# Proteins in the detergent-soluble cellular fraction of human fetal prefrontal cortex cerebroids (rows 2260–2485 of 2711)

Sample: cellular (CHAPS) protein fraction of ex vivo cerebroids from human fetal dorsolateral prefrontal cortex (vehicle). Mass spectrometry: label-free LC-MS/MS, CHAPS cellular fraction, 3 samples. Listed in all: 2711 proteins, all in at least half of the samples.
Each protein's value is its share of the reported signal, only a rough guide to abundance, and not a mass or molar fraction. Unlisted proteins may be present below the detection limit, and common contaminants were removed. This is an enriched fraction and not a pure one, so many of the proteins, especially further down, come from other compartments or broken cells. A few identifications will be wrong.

rank	gene_name	protein	abundance (ppm)	usual_location
2260	EFNB2	Ephrin-B2	4.8	cell membrane and cell junction
2261	SATB2	DNA-binding protein SATB2	4.7	nucleus
2262	SCAF8	Protein SCAF8	4.7	
2263	AGPAT5	1-acyl-sn-glycerol-3-phosphate acyltransferase epsilon	4.7	endoplasmic reticulum and nucleus
2264	FIBP	Acidic fibroblast growth factor intracellular-binding protein	4.7	nucleus and endomembrane system
2265	TUBGCP2	Gamma-tubulin complex component 2	4.7	cytoplasm and cytoskeleton
2266	IGF1R	Insulin-like growth factor 1 receptor	4.7	cell membrane
2267	IRF2BP1	Interferon regulatory factor 2-binding protein 1	4.7	nucleus
2268	TUBA8	Tubulin alpha-8 chain	4.7	
2269	RBMXL1	RNA binding motif protein, X-linked-like-1	4.7	nucleus
2270	CD81	Tetraspanin	4.7	
2271	SMC2	Structural maintenance of chromosomes protein 2	4.7	nucleus and cytoplasm
2272	GGT7	Glutathione hydrolase 7	4.7	membrane
2273	CDK5RAP3	CDK5 regulatory subunit-associated protein 3	4.6	endoplasmic reticulum and cytoplasm
2274	TRIM46	Tripartite motif-containing protein 46	4.6	cell projection and axon
2275	PTRH2	Peptidyl-tRNA hydrolase 2, mitochondrial	4.6	
2276	ARRB1	Beta-arrestin-1	4.6	cytoplasm and nucleus
2277	ELP3	Elongator complex protein 3	4.6	cytoplasm and nucleus
2278	EXOC6B	Exocyst complex component	4.6	
2279	DLG3	Discs, large homolog 3 (Neuroendocrine-dlg, Drosophila), isoform CRA_b	4.6	
2280	SF3A2	Splicing factor 3A subunit 2	4.6	nucleus
2281	ISOC2	Isochorismatase domain-containing protein 2	4.6	cytoplasm and nucleus
2282	LTF	Lactotransferrin	4.5	secreted and cytoplasmic granule
2283	RBM26	RNA-binding protein 26	4.5	
2284	CSNK1D	Casein kinase I isoform delta	4.5	
2285	HSPA12A	Heat shock 70 kDa protein 12A	4.5	
2286	APPL1	DCC-interacting protein 13-alpha	4.5	early endosome membrane and nucleus
2287	BIN1	Myc box-dependent-interacting protein 1	4.5	nucleus and cytoplasm
2288	CHMP6	Charged multivesicular body protein 6	4.5	
2289	NDUFB1	NADH dehydrogenase [ubiquinone] 1 beta subcomplex subunit 1	4.5	mitochondrion
2290	NOL9	Polynucleotide 5'-hydroxyl-kinase NOL9	4.5	nucleus and nucleolus
2291	STAU2	Double-stranded RNA-binding protein Staufen homolog 2	4.5	cytoplasm and nucleus
2292	TRIM33	E3 ubiquitin-protein ligase TRIM33	4.5	nucleus
2293	MAZ	Myc-associated zinc finger protein	4.5	nucleus
2294	EPB41L2	Band 4.1-like protein 2	4.5	cytoplasm and cytoskeleton
2295	LAMTOR2	Ragulator complex protein LAMTOR2	4.5	late endosome membrane and lysosome
2296	SAR1B	Small COPII coat GTPase SAR1B	4.5	endoplasmic reticulum and Golgi
2297	GSTM1	Glutathione S-transferase Mu 1	4.4	cytoplasm
2298	RPS4Y1	Small ribosomal subunit protein eS4, Y isoform 1	4.4	
2299	EGLN1	Egl nine homolog 1	4.4	cytoplasm and nucleus
2300	NIFK	MKI67 FHA domain-interacting nucleolar phosphoprotein	4.4	nucleus and nucleolus
2301	FAM3C	Protein FAM3C	4.4	secreted and cytoplasmic vesicle
2302	CHCHD6	MICOS complex subunit	4.4	
2303	ATP6V1G2	V-type proton ATPase subunit G	4.4	
2304	VPS25	Vacuolar protein-sorting-associated protein 25	4.4	cytoplasm and endosome membrane
2305	NDUFB11	NADH dehydrogenase [ubiquinone] 1 beta subcomplex subunit 11, mitochondrial	4.4	mitochondrion
2306	NTM	Neurotrimin	4.4	cell membrane
2307	XAB2	Pre-mRNA-splicing factor SYF1	4.3	nucleus
2308	PDHX	Pyruvate dehydrogenase protein X component, mitochondrial	4.3	mitochondrion
2309	KIF5A	Kinesin heavy chain isoform 5A	4.3	cytoplasm and perinuclear region
2310	P4HA1	Prolyl 4-hydroxylase subunit alpha-1	4.3	endoplasmic reticulum
2311	CASP3	Caspase-3	4.3	cytoplasm
2312	FMR1	Fragile X messenger ribonucleoprotein 1	4.3	cytoplasm and cytoplasmic ribonucleoprotein granule
2313	RAB6D	Ras-related protein Rab-6D	4.2	
2314	STX4	Syntaxin-4	4.2	cell membrane and cell projection
2315	SREK1	Splicing regulatory glutamine/lysine-rich protein 1	4.2	nucleus
2316	COA3	Cytochrome c oxidase assembly factor 3 homolog, mitochondrial	4.2	mitochondrion
2317	ARHGEF11	Rho guanine nucleotide exchange factor 11	4.2	cytoplasm and membrane
2318	WTAP	Pre-mRNA-splicing regulator WTAP	4.2	nucleus and nucleoplasm
2319	GALK1	Galactokinase	4.2	
2320	SMARCC1	SWI/SNF complex subunit SMARCC1	4.2	nucleus and cytoplasm
2321	ATAD1	Outer mitochondrial transmembrane helix translocase	4.1	mitochondrion and peroxisome
2322	PRPS2	Ribose-phosphate pyrophosphokinase 2	4.1	
2323	BRSK2	Serine/threonine-protein kinase BRSK2	4.1	cytoplasm and cytoskeleton
2324	CGGBP1	CGG triplet repeat-binding protein 1	4.1	nucleus
2325	GTF3C4	General transcription factor 3C polypeptide 4	4.1	nucleus
2326	OGFR	Opioid growth factor receptor	4.1	cytoplasm and nucleus
2327	CRNKL1	Crooked neck-like protein 1	4.1	nucleus
2328	TMEM205	Transmembrane protein 205	4.1	membrane
2329	DIP2C	Disco-interacting protein 2 homolog C	4.1	
2330	TMEM65	Transmembrane protein 65	4.1	cell membrane and mitochondrion
2331	AAAS	Aladin	4.1	nucleus and nuclear pore complex
2332	PRPSAP1	Phosphoribosyl pyrophosphate synthase-associated protein 1	4.1	
2333	RPS27L	40S ribosomal protein S27	4	
2334	IL17A	Interleukin-17A	4	secreted
2335	PPP6R2	Serine/threonine-protein phosphatase 6 regulatory subunit 2	4	cytoplasm
2336	HOOK3	Protein Hook homolog 3	4	cytoplasm and cytoskeleton
2337	ABR	Active breakpoint cluster region-related protein	4	
2338	HMBS	Porphobilinogen deaminase	4	cytoplasm and cytosol
2339	RALGAPB	Ral GTPase-activating protein subunit beta	4	
2340	KAZN	Kazrin	4	
2341	CSTF3	Cleavage stimulation factor subunit 3	3.9	nucleus
2342	ME3	NADP-dependent malic enzyme, mitochondrial	3.9	mitochondrion
2343	NOMO3	Nodal modulator 3	3.9	
2344	DCP1A	mRNA-decapping enzyme 1A	3.9	cytoplasm and p-body
2345	EEFSEC	Selenocysteine-specific elongation factor	3.8	cytoplasm and nucleus
2346	CPSF1	Cleavage and polyadenylation specificity factor subunit 1	3.8	nucleus and nucleoplasm
2347	SH3GLB1	Endophilin-B1	3.8	
2348	BCS1L	Mitochondrial chaperone BCS1	3.8	mitochondrion
2349	ACYP1	Acylphosphatase	3.8	
2350	LZTS1	Leucine zipper putative tumor suppressor 1	3.8	cytoplasm and cell membrane
2351	WASL	Actin nucleation-promoting factor WASL	3.8	cytoplasm and cytoskeleton
2352	ZMPSTE24	CAAX prenyl protease 1 homolog	3.7	endoplasmic reticulum and nucleus
2353	NDUFAF2	NADH dehydrogenase [ubiquinone] 1 alpha subcomplex assembly factor 2	3.7	mitochondrion
2354	AAK1	AP2-associated protein kinase 1	3.7	cell membrane and membrane
2355	PRP4K	Serine/threonine-protein kinase PRP4 homolog	3.7	nucleus and chromosome
2356	DCLK2	Serine/threonine-protein kinase DCLK2	3.7	cytoplasm and cytoskeleton
2357	LMAN2L	VIP36-like protein	3.7	endoplasmic reticulum and Golgi
2358	ZNF316	Zinc finger protein 316	3.7	nucleus
2359	RFC1	Replication factor C subunit 1	3.7	nucleus
2360	SENP3	Sentrin-specific protease 3	3.7	nucleus and nucleolus
2361	NAT10	RNA cytidine acetyltransferase	3.7	nucleus and nucleolus
2362	POF1B	Protein POF1B	3.6	cell junction and tight junction
2363	SV2A	Synaptic vesicle glycoprotein 2A	3.6	presynapse and cytoplasmic vesicle
2364	TMX3	Protein disulfide-isomerase TMX3	3.6	endoplasmic reticulum
2365	PLCL1	Inactive phospholipase C-like protein 1	3.6	cytoplasm
2366	NIT2	Omega-amidase NIT2	3.6	cytoplasm
2367	SUMO3	Small ubiquitin-related modifier 3	3.6	
2368	PHF2	Lysine-specific demethylase PHF2	3.5	nucleus and nucleolus
2369	H1-2	Histone H1.2	3.5	nucleus and chromosome
2370	TANC2	Protein TANC2	3.5	cell projection and dendritic spine
2371	DBT	Lipoamide acyltransferase component of branched-chain alpha-keto acid dehydrogenase complex, mitochondrial	3.5	mitochondrion
2372	RPL26L1	Ribosomal protein uL24-like	3.5	
2373	NUP62	Nuclear pore glycoprotein p62	3.5	nucleus and nuclear pore complex
2374	TNIK	TRAF2 and NCK-interacting protein kinase	3.5	nucleus and cytoplasm
2375	MACROD1	ADP-ribose glycohydrolase MACROD1	3.5	nucleus
2376	ANKRD17	Ankyrin repeat domain-containing protein 17	3.5	cytoplasm and nucleus
2377	PPP6R3	Serine/threonine-protein phosphatase 6 regulatory subunit 3	3.5	cytoplasm and nucleus
2378	DNAJC13	DnaJ homolog subfamily C member 13	3.5	early endosome and early endosome membrane
2379	RABL6	Chromosome 9 open reading frame 86, isoform CRA_b	3.5	
2380	GNG12	Guanine nucleotide-binding protein G(I)/G(S)/G(O) subunit gamma-12	3.5	cell membrane
2381	DIP2B	Disco-interacting protein 2 homolog B	3.5	cell projection and dendrite
2382	CLCN5	H(+)/Cl(-) exchange transporter 5	3.5	Golgi and endosome membrane
2383	RAD50	DNA repair protein RAD50	3.4	nucleus and chromosome
2384	BRSK1	Serine/threonine-protein kinase BRSK1	3.4	cytoplasm and nucleus
2385	RABGEF1	Rab5 GDP/GTP exchange factor	3.4	cytoplasm and early endosome
2386	DMXL2	DmX-like protein 2	3.4	cytoplasmic vesicle and secretory vesicle
2387	MRPS31	Small ribosomal subunit protein mS31	3.4	mitochondrion
2388	SCAF4	SR-related and CTD-associated factor 4	3.4	nucleus
2389	MARK1	Non-specific serine/threonine protein kinase	3.4	
2390	SEC23B	Protein transport protein Sec23B	3.4	cytoplasmic vesicle and copii-coated vesicle membrane
2391	SEC62	Translocation protein SEC62	3.4	endoplasmic reticulum
2392	TOM1L2	TOM1-like protein 2	3.4	
2393	BAIAP2	Brain-specific angiogenesis inhibitor 1-associated protein 2	3.4	
2394	DRG1	Developmentally-regulated GTP-binding protein 1	3.3	nucleus and cytoplasm
2395	DMD	Dystrophin	3.3	cell membrane and sarcolemma
2396	LAMP2	Lysosome-associated membrane glycoprotein 2	3.3	lysosome and endosome membrane
2397	APOO	MICOS complex subunit MIC26	3.3	mitochondrion and secreted
2398	PPM1L	Protein phosphatase 1L	3.3	membrane
2399	TPPP	Tubulin polymerization-promoting protein	3.3	Golgi and cytoplasm
2400	BICD1	Protein bicaudal D homolog 1	3.3	Golgi
2401	LDAH	Lipid droplet-associated hydrolase	3.2	
2402	BABAM2	BRISC and BRCA1-A complex member 2	3.2	cytoplasm and nucleus
2403	TRMT10C	tRNA methyltransferase 10 homolog C	3.2	mitochondrion
2404	RAB33A	Ras-related protein Rab-33A	3.2	cell membrane
2405	SLC4A7	Sodium bicarbonate cotransporter 3	3.2	basolateral cell membrane and apical cell membrane
2406	MRPS22	Small ribosomal subunit protein mS22	3.1	mitochondrion
2407	PML	Protein PML	3.1	nucleus and nucleoplasm
2408	CADM1	Cell adhesion molecule 1	3.1	
2409	TCF25	Ribosome quality control complex subunit TCF25	3.1	nucleus and cytoplasm
2410	VPS8	Vacuolar protein sorting-associated protein 8 homolog	3.1	
2411	GOLM2	Protein GOLM2	3.1	membrane
2412	ELP1	Elongator complex protein 1	3.1	cytoplasm and nucleus
2413	TCF20	Transcription factor 20	3.1	nucleus
2414	MLST8	Target of rapamycin complex subunit LST8	3.1	
2415	PRPF38A	Pre-mRNA-splicing factor 38A	3.1	nucleus
2416	TECR	Very-long-chain enoyl-CoA reductase	3.1	endoplasmic reticulum
2417	PTK2	Focal adhesion kinase 1	3.1	
2418	ELMO2	Engulfment and cell motility protein 2	3.1	cytoplasm and cytosol
2419	TOR1AIP1	Torsin-1A-interacting protein 1	3	
2420	TRIP12	E3 ubiquitin-protein ligase TRIP12	3	nucleus and nucleoplasm
2421	SRPRB	Signal recognition particle receptor subunit beta	3	endoplasmic reticulum
2422	ARL1	ADP-ribosylation factor-like protein 1	3	
2423	IVD	Isovaleryl-CoA dehydrogenase, mitochondrial	3	
2424	RAP2B	Ras-related protein Rap-2b	3	recycling endosome membrane
2425	GLIPR2	Golgi-associated plant pathogenesis-related protein 1	3	Golgi
2426	MTCH1	Mitochondrial carrier homolog 1	3	mitochondrion
2427	EPHB2	Ephrin type-B receptor 2	3	cell membrane and cell projection
2428	VKORC1L1	Vitamin K epoxide reductase complex subunit 1-like protein 1	3	endoplasmic reticulum
2429	ARHGAP5	Rho GTPase-activating protein 5	2.9	cytoplasm and cell membrane
2430	HSPA13	Heat shock 70 kDa protein 13	2.9	microsome and endoplasmic reticulum
2431	RPL37A	Large ribosomal subunit protein eL43	2.9	cytoplasm
2432	CHP1	Calcineurin B homologous protein 1	2.9	nucleus and cytoplasm
2433	NDUFAB1	Acyl carrier protein, mitochondrial	2.9	mitochondrion
2434	ECPAS	Ecm29 proteasome adaptor and scaffold	2.9	
2435	ACSS2	Acetyl-coenzyme A synthetase, cytoplasmic	2.9	cytoplasm and cytosol
2436	DYRK1A	Dual specificity tyrosine-phosphorylation-regulated kinase 1A	2.9	nucleus
2437	PPP4R1	Serine/threonine-protein phosphatase 4 regulatory subunit 1	2.9	
2438	ESYT1	Extended synaptotagmin-1	2.9	endoplasmic reticulum and cell membrane
2439	ZNF326	DBIRD complex subunit ZNF326	2.9	nucleus
2440	RSU1	Ras suppressor protein 1	2.9	
2441	TATDN1	Putative deoxyribonuclease TATDN1	2.8	
2442	EXOSC10	Exosome complex component 10	2.8	cytoplasm and nucleus
2443	PIP5K1C	Phosphatidylinositol 4-phosphate 5-kinase type-1 gamma	2.8	cell membrane and endomembrane system
2444	ACOT9	Acyl-coenzyme A thioesterase 9, mitochondrial	2.8	mitochondrion
2445	GOLGA2	Golgin subfamily A member 2	2.8	Golgi and endoplasmic reticulum
2446	PDPK1	3-phosphoinositide-dependent protein kinase 1	2.8	cytoplasm and nucleus
2447	TLE5	TLE family member 5	2.8	nucleus
2448	ACOT2	Acyl-coenzyme A thioesterase 2, mitochondrial	2.8	
2449	RABGAP1L	Rab GTPase-activating protein 1-like	2.8	cytoplasmic vesicle and early endosome
2450	LPL	Lipoprotein lipase	2.8	cell membrane and secreted
2451	LYZ	Lysozyme C	2.8	secreted
2452	ATG7	Ubiquitin-like modifier-activating enzyme ATG7	2.8	cytoplasm and preautophagosomal structure
2453	VPS50	Syndetin	2.7	recycling endosome and membrane
2454	SCAF1	Splicing factor, arginine/serine-rich 19	2.7	nucleus
2455	SOWAHC	Ankyrin repeat domain-containing protein SOWAHC	2.7	
2456	DCAF1	DDB1- and CUL4-associated factor 1	2.7	cytoplasm and nucleus
2457	MPC2	Mitochondrial pyruvate carrier 2	2.7	mitochondrion
2458	CAB39L	Calcium-binding protein 39-like	2.7	
2459	NELFA	Negative elongation factor A	2.7	
2460	EEA1	Early endosome antigen 1	2.7	cytoplasm and early endosome membrane
2461	CDK6	Cyclin-dependent kinase 6	2.7	cytoplasm and nucleus
2462	PDP1	[Pyruvate dehydrogenase [acetyl-transferring]]-phosphatase 1, mitochondrial	2.7	mitochondrion
2463	MAGED4	Melanoma-associated antigen D4	2.7	
2464	TM9SF4	Transmembrane 9 superfamily member 4	2.7	membrane and Golgi
2465	MRPS23	Small ribosomal subunit protein mS23	2.7	mitochondrion
2466	PLRG1	Pleiotropic regulator 1	2.6	nucleus
2467	BCAS2	Pre-mRNA-splicing factor SPF27	2.6	nucleus and nucleolus
2468	ATRX	Transcriptional regulator ATRX	2.6	nucleus and chromosome
2469	INTS7	Integrator complex subunit 7	2.6	nucleus and chromosome
2470	JAKMIP1	Janus kinase and microtubule-interacting protein 1	2.6	cytoplasm and cytoskeleton
2471	SYNRG	Synergin gamma	2.6	cytoplasm and Golgi
2472	SMARCD3	SWI/SNF-related matrix-associated actin-dependent regulator of chromatin subfamily D member 3	2.6	nucleus
2473	ARMC10	Armadillo repeat-containing protein 10	2.6	endoplasmic reticulum and mitochondrion
2474	ATP2B2	Plasma membrane calcium-transporting ATPase 2	2.6	cell membrane and synapse
2475	NDUFC2	NADH dehydrogenase [ubiquinone] 1 subunit C2	2.6	mitochondrion
2476	HECA	Headcase protein homolog	2.6	
2477	HTRA2	Serine protease HTRA2, mitochondrial	2.5	mitochondrion and endoplasmic reticulum
2478	MT-ND4	NADH-ubiquinone oxidoreductase chain 4	2.5	mitochondrion
2479	LRP8	Low-density lipoprotein receptor-related protein 8	2.5	cell membrane and secreted
2480	MTX1	Metaxin-1	2.5	membrane and mitochondrion
2481	BCAP29	B-cell receptor-associated protein 29	2.5	
2482	OSBPL11	Oxysterol-binding protein-related protein 11	2.5	late endosome membrane and Golgi
2483	SNCB	Beta-synuclein	2.5	cytoplasm
2484	CLVS2	Clavesin-2	2.5	Golgi and cytoplasmic vesicle
2485	NDUFA2	NADH dehydrogenase [ubiquinone] 1 alpha subcomplex subunit 2	2.5	mitochondrion